## Stromal cell derived factor 2 like 1 (SDF2L1), Canis lupus

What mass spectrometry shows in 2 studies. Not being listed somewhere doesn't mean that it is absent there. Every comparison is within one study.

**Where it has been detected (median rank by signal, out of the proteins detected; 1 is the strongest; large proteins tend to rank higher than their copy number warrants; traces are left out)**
endothelial colony-forming cells | no. 3700 of 7200 (1 study)

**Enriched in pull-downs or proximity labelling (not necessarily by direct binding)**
claudin 10b pull-down vs GFP alone — anti-GFP pull-downs from MDCK-C7 cells expressing tagged human claudins or GFP — 2.8-fold (n=4)
claudin 12 pull-down vs GFP alone — anti-GFP pull-downs from MDCK-C7 cells expressing tagged human claudins or GFP — 2.2-fold (n=4)
claudin 5 pull-down vs GFP alone — anti-GFP pull-downs from MDCK-C7 cells expressing tagged human claudins or GFP — 2.7-fold (n=4)